== KRT86 Keratin, type II cuticular Hb6 in Homo sapiens ==

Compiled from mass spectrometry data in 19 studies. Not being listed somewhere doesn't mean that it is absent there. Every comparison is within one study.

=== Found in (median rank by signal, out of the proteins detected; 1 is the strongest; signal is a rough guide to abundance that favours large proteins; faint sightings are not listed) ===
hair shaft  no. 3 of 440 (3 studies, 2 to 6)
melanoma  no. 160 of 7300 (1 study)
epidermis  no. 62 of 380 (2 studies, 54 to 71)
dental calculus (microbial community with Homo sapiens)  no. 51 of 78 (1 study)
skin  no. 610 of 2800 (5 studies, 34 to 2700)
dermis  no. 430 of 810 (1 study)
wound fluid  no. 460 of 750 (1 study)
esophagus  no. 1700 of 3700 (2 studies, 480 to 2900)
HaCaT cells  no. 3300 of 8400 (1 study)
GAMG cells  no. 3600 of 7400 (1 study)

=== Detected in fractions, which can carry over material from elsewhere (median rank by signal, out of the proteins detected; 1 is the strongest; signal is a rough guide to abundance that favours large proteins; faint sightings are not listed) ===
skin, amyloid fibril extract  no. 120 of 1900 (1 study)
salivary pellicle, 3-min pellicle  no. 59 of 350 (1 study)

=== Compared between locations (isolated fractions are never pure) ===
cultured fibroblasts vs cultured keratinocytes — Homo sapiens — 12× lower (n=5)